## HSD11B1L (Hydroxysteroid 11-beta-dehydrogenase 1-like protein) in Homo sapiens

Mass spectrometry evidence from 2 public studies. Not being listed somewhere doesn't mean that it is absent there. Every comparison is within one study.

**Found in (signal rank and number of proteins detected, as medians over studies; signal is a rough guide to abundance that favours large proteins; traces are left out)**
- iPSC-derived dopaminergic neurons: no. 4500 of 8800 (1 study)

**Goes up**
- day 1 vs day 0 of neuronal differentiation [H9 human embryonic stem cells differentiating into induced neurons by NGN2 induction]: 1.4× (n=2)
- day 2 vs day 0 of neuronal differentiation [H9 human embryonic stem cells differentiating into induced neurons by NGN2 induction]: 3.3× (n=2)
- day 4 vs day 0 of neuronal differentiation [H9 human embryonic stem cells differentiating into induced neurons by NGN2 induction]: 2.3× (n=2)
- day 6 vs day 0 of neuronal differentiation [H9 human embryonic stem cells differentiating into induced neurons by NGN2 induction]: 2.1× (n=2); this study has 3 more such comparisons